Title: LPU83_1075, Putative processing protease protein in Rhizobium favelukesii

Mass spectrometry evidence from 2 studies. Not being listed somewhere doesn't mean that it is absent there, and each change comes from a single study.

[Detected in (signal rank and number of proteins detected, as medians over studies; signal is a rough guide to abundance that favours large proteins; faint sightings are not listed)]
cultured cells	no. 1100 of 3300 (1 study)

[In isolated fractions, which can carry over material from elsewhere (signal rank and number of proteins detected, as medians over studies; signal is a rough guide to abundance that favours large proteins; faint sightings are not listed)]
cultured cells, cytosol	no. 440 of 1800 (1 study)
cultured cells, membranes	no. 610 of 2800 (1 study)